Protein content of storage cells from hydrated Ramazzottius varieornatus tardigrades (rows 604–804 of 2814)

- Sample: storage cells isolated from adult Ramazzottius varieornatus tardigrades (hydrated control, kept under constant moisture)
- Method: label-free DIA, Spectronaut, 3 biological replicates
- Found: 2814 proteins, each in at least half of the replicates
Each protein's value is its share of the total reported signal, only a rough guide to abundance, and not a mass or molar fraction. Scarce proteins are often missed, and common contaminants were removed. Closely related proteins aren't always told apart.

Beta-galactosidase (RvY_10003-1): 0.015%; 60S ribosomal protein L11 (RvY_17174-1): 0.015%; Small ribosomal subunit protein eS17 (RvY_01278-1): 0.015%; GDP-L-fucose synthase (RvY_08862-1): 0.015%; RNA helicase (RvY_09202): 0.015%; Uncharacterized protein (RvY_02066): 0.015%; Uncharacterized protein (RvY_01081-1): 0.015%; Uncharacterized protein (RvY_14227-1): 0.015%; Uncharacterized protein (RvY_08070-1): 0.015%; ATP-citrate synthase (RvY_16160-1): 0.015%; LolA-like domain-containing protein (RvY_04192-1): 0.015%; Aldehyde dehydrogenase domain-containing protein (RvY_10468-1): 0.015%; Oligomycin sensitivity conferral protein (RvY_00947-1): 0.015%; MICOS complex subunit MIC60 (RvY_00809-1): 0.015%; Dihydrolipoamide acetyltransferase component of pyruvate dehydrogenase complex (RvY_02197-1): 0.015%; Thioredoxin domain-containing protein (RvY_05921-1): 0.014%; NADH dehydrogenase [ubiquinone] 1 alpha subcomplex subunit 7 (RvY_03270-1): 0.014%; ACB domain-containing protein (RvY_02554): 0.014%; Ubiquitin-ribosomal protein eS31 fusion protein (RvY_00564-1): 0.014%; Reticulon domain-containing protein (RvY_10185-1): 0.014%; Perilipin (RvY_08741-1): 0.014%; Uncharacterized protein (RvY_01083-1): 0.014%; Eukaryotic translation initiation factor 6 (RvY_07074-1): 0.014%; Enoyl reductase (ER) domain-containing protein (RvY_04787-1): 0.014%; Proteasome subunit alpha type (RvY_00787-1): 0.014%; arginine--tRNA ligase (RvY_17712-1): 0.014%.
E1 ubiquitin-activating enzyme (RvY_12784-1): 0.014%; Peptidase S1 domain-containing protein (RvY_15264-1): 0.014%; FAD dependent oxidoreductase domain-containing protein (RvY_18535): 0.014%; HMG box domain-containing protein (RvY_13983-1): 0.014%; RNA helicase (RvY_05345-1): 0.014%; HSP20-3 (RvY_03967-1): 0.014%; DNA sliding clamp PCNA (RvY_05631-1): 0.014%; Succinate-semialdehyde dehydrogenase (RvY_05739-1): 0.014%; ATP synthase subunit d, mitochondrial (RvY_18501-1): 0.014%; Large ribosomal subunit protein uL22 (RvY_13994-1): 0.014%; SRCR domain-containing protein (RvY_05618-1): 0.014%; Uncharacterized protein (RvY_04211-1): 0.014%; Acetyltransferase component of pyruvate dehydrogenase complex (RvY_17201-1): 0.014%; EF-hand domain-containing protein (RvY_12572-1): 0.013%; Coatomer subunit epsilon (RvY_08186-1): 0.013%; peptidylprolyl isomerase (RvY_02474-1): 0.013%; S-adenosylmethionine synthase (RvY_08551-1): 0.013%; Uncharacterized protein (RvY_18606-1): 0.013%; EF-hand domain-containing protein (RvY_09073-1): 0.013%; Chitin-binding type-2 domain-containing protein (RvY_12651-1): 0.013%; Signal peptidase complex catalytic subunit SEC11 (RvY_04158-1): 0.013%; Ig-like domain-containing protein (RvY_10339-1): 0.013%; L-2-hydroxyglutarate dehydrogenase, mitochondrial (RvY_09798-1): 0.013%; UTP--glucose-1-phosphate uridylyltransferase (RvY_10163-1): 0.013%; Uncharacterized protein (RvY_14924-1): 0.013%; 26S proteasome non-ATPase regulatory subunit 6 (RvY_07631-1): 0.013%.
Glycylpeptide N-tetradecanoyltransferase (RvY_05797-1): 0.013%; Fatty acid synthase (RvY_04096-1): 0.013%; Large ribosomal subunit protein eL28 (RvY_07263-1): 0.013%; Protein transport protein Sec61 subunit beta (RvY_05612-1): 0.013%; Probable prefoldin subunit 6 (RvY_09809-1): 0.013%; Class II aldolase/adducin N-terminal domain-containing protein (RvY_04238-1): 0.013%; EF-hand domain-containing protein (RvY_12713-1): 0.013%; EGF-like domain-containing protein (RvY_15739-1): 0.013%; CCHC-type domain-containing protein (RvY_06008-1): 0.013%; Cytochrome c oxidase subunit 4 (RvY_01363-1): 0.013%; Defective in cullin neddylation protein (RvY_05812-1): 0.013%; LIM zinc-binding domain-containing protein (RvY_14221): 0.013%; Coatomer subunit alpha (RvY_13783-1): 0.013%; Rieske domain-containing protein (RvY_15076-1): 0.013%; Phosphoglucomutase-2 (RvY_13408-1): 0.013%; Thioredoxin domain-containing protein (RvY_09030-1): 0.013%; 40S ribosomal protein S19 (RvY_10069-1): 0.013%; long-chain-fatty-acid--CoA ligase (RvY_07295-1): 0.012%; Uncharacterized protein (RvY_06258-1): 0.012%; Uncharacterized protein (RvY_12846-1): 0.012%; Methyltransferase domain-containing protein (RvY_02785-1): 0.012%; Nucleolar protein 56 (RvY_02265-1): 0.012%; Uncharacterized protein (RvY_13141-1): 0.012%; Nose resistant-to-fluoxetine protein N-terminal domain-containing protein (RvY_12637-1): 0.012%; HIG1 domain-containing protein (RvY_08526): 0.012%; Uncharacterized protein (RvY_03398-1): 0.012%.
Uncharacterized protein (RvY_08641-1): 0.012%; threonine--tRNA ligase (RvY_18561-1): 0.012%; Eukaryotic translation initiation factor 2 subunit 1 (RvY_10668-1): 0.012%; Large ribosomal subunit protein eL14 (RvY_15534-1): 0.012%; Large ribosomal subunit protein uL1 (RvY_15939-1): 0.012%; Uncharacterized protein (RvY_00407-1): 0.012%; UDP-N-acetylglucosamine diphosphorylase (RvY_00782-1): 0.012%; Peptidase S9 prolyl oligopeptidase catalytic domain-containing protein (RvY_16313-1): 0.012%; Archease domain-containing protein (RvY_15860): 0.012%; Protein phosphatase PP2A regulatory subunit A (RvY_01331-1): 0.012%; Uncharacterized protein (RvY_05162-1): 0.012%; Cystatin domain-containing protein (RvY_11236-1): 0.012%; Glucosidase 2 subunit beta (RvY_09603-1): 0.012%; dihydrofolate reductase (RvY_13111-1): 0.012%; 60S ribosomal protein L32 (RvY_19510-1): 0.012%; NADH-ubiquinone oxidoreductase 75 kDa subunit, mitochondrial (RvY_14925-1): 0.012%; Uncharacterized protein (RvY_00338-1): 0.012%; LTD domain-containing protein (RvY_07809-1): 0.012%; Enoyl reductase (ER) domain-containing protein (RvY_06986-1): 0.012%; ribonuclease H (RvY_17603-1): 0.011%; Histone H2A (RvY_15450-1): 0.011%; Uncharacterized protein (RvY_19221-1): 0.011%; Protein kinase domain-containing protein (RvY_04149-1): 0.011%; Metalloendopeptidase (RvY_08395-1): 0.011%; Signal transducing adapter molecule 1 (RvY_09949-1): 0.011%; Uncharacterized protein (RvY_02123-1): 0.011%.
ATP-dependent DNA helicase (RvY_01466-1): 0.011%; Uncharacterized protein (RvY_07222-1): 0.011%; GTP cyclohydrolase 1 (RvY_15591-1): 0.011%; Di-N-acetylchitobiase (RvY_18422-1): 0.011%; LIM zinc-binding domain-containing protein (RvY_12470): 0.011%; Uncharacterized protein (RvY_18944-1): 0.011%; CUB domain-containing protein (RvY_00418-3): 0.011%; RRM domain-containing protein (RvY_12315): 0.011%; Uncharacterized protein (RvY_07643-1): 0.011%; Sodium/potassium-transporting ATPase subunit alpha (RvY_05685-1): 0.011%; Probable methylcrotonoyl-CoA carboxylase beta chain, mitochondrial (RvY_16463): 0.011%; vesicle-fusing ATPase (RvY_05611-1): 0.011%; Uncharacterized protein (RvY_12659-1): 0.011%; Aminotransferase class I/classII large domain-containing protein (RvY_08754): 0.011%; Peptidase M28 domain-containing protein (RvY_00736-1): 0.011%; Proteasome inhibitor PI31 subunit (RvY_14571-1): 0.011%; Uncharacterized protein (RvY_16080-1): 0.011%; SH3 domain-containing protein (RvY_05805-1): 0.011%; Putative alpha-L-fucosidase (RvY_13067-1): 0.011%; N-acetyl-D-glucosamine kinase (RvY_04141-1): 0.011%; Mitochondrial-processing peptidase subunit beta (RvY_10395-1): 0.011%; Uncharacterized protein (RvY_07567-1): 0.011%; Carbonic anhydrase (RvY_07018-1): 0.011%; Eukaryotic translation initiation factor 3 subunit C (RvY_03405): 0.011%; Coiled-coil domain-containing protein 25 (RvY_08052-1): 0.011%; Uncharacterized protein (RvY_08224-1): 0.011%.
Isoleucine--tRNA ligase, cytoplasmic (RvY_05568-1): 0.011%; Nascent polypeptide-associated complex subunit alpha-like UBA domain-containing protein (RvY_12565-1): 0.011%; Uncharacterized protein (RvY_05576-1): 0.011%; ATP synthase F(0) complex subunit e, mitochondrial (RvY_07380-1): 0.011%; Kinesin heavy chain (RvY_07638-1): 0.011%; GOLD domain-containing protein (RvY_05913-1): 0.011%; Alpha-galactosidase (RvY_10229-1): 0.011%; Uncharacterized protein (RvY_00237-1): 0.011%; NADPH-dependent FMN reductase-like domain-containing protein (RvY_00441-1): 0.01%; LRAT domain-containing protein (RvY_14594-1): 0.01%; Rab GDP dissociation inhibitor (RvY_05179-1): 0.01%; J domain-containing protein (RvY_01572-1): 0.01%; HSP70-11 (RvY_12682-1): 0.01%; Hemerythrin-like domain-containing protein (RvY_10463-1): 0.01%; Apolipoprotein D (RvY_00321-1): 0.01%; Prolyl endopeptidase (RvY_13822-1): 0.01%; Ig-like domain-containing protein (RvY_01489-1): 0.01%; UBC core domain-containing protein (RvY_11080-1): 0.01%; AQP6 (RvY_00975): 0.01%; mRNA-decapping enzyme C-terminal domain-containing protein (RvY_04098-1): 0.01%; tRNA-binding domain-containing protein (RvY_07154-1): 0.01%; Uncharacterized protein (RvY_14411-1): 0.01%; Large ribosomal subunit protein uL15 (RvY_08165-1): 0.01%; Annexin (RvY_10573-1): 0.01%; DUF4139 domain-containing protein (RvY_10006-1): 0.01%; Uncharacterized protein (RvY_03180-1): 0.01%.
leucine--tRNA ligase (RvY_14392-1): 0.01%; PH domain-containing protein (RvY_14300): 0.01%; dihydropyrimidinase (RvY_19294-1): 0.01%; Phosphomannomutase (RvY_14488-1): 0.01%; FH2 domain-containing protein (RvY_05052): 0.01%; Surfeit locus protein 4 homolog (RvY_07661-1): 0.01%; Cytochrome c oxidase subunit 2 (cox2): 0.01%; NAC-A/B domain-containing protein (RvY_00073-1): 0.01%; Cytochrome b561 domain-containing protein (RvY_00408-1): 0.01%; PCI domain-containing protein (RvY_15653-1): 0.01%; EF-hand domain-containing protein (RvY_12712-1): 0.01%; UDP-glucuronosyltransferase (RvY_01367-1): 0.01%; RNA helicase (RvY_00978-1): 0.01%; V-SNARE coiled-coil homology domain-containing protein (RvY_02620-1): 0.01%; RRM domain-containing protein (RvY_16867-1): 0.0099%; ADP/ATP translocase (RvY_02602-1): 0.0099%; Inorganic pyrophosphatase (RvY_10972-1): 0.0099%; Peptidase metallopeptidase domain-containing protein (RvY_16361-1): 0.0099%; 26S proteasome non-ATPase regulatory subunit 14 (RvY_12838-1): 0.0098%; HistoneH1_2 (RvY_15824-1): 0.0098%; Dystroglycan 1 (RvY_05496-1): 0.0097%; Proteasome subunit beta (RvY_05713-1): 0.0097%; Cytochrome P450 (RvY_10925): 0.0096%; protein-serine/threonine phosphatase (RvY_18106-1): 0.0096%; Chitin-binding type-2 domain-containing protein (RvY_06655-1): 0.0096%; Uncharacterized protein (RvY_15333-1): 0.0096%.
Coatomer subunit delta (RvY_11383-1): 0.0096%; Uncharacterized protein (RvY_09835-1): 0.0096%; Signal recognition particle subunit SRP68 (RvY_19242-1): 0.0095%; T-complex protein 1 subunit zeta (RvY_12547-1): 0.0095%; Tr-type G domain-containing protein (RvY_13967-1): 0.0095%; Uncharacterized protein (RvY_10577-1): 0.0095%; Protein-L-isoaspartate(D-aspartate) O-methyltransferase (RvY_04746-1): 0.0095%; Uncharacterized protein (RvY_13943-1): 0.0095%; L-type lectin-like domain-containing protein (RvY_05791): 0.0093%; Succinate dehydrogenase [ubiquinone] iron-sulfur subunit, mitochondrial (RvY_10068-1): 0.0093%; Uncharacterized protein (RvY_04754-1): 0.0093%; MI domain-containing protein (RvY_11378-1): 0.0093%; TLC domain-containing protein (RvY_13823-1): 0.0092%; Uncharacterized protein (RvY_07433-1): 0.0092%; Adenosine kinase (RvY_09442-1): 0.0092%; Uncharacterized protein (RvY_00396-1): 0.0092%; Ubiquitin carboxyl-terminal hydrolase (RvY_12921-1): 0.0091%; UBX domain-containing protein (RvY_13405-1): 0.0091%; VWFA domain-containing protein (RvY_17846-1): 0.0091%.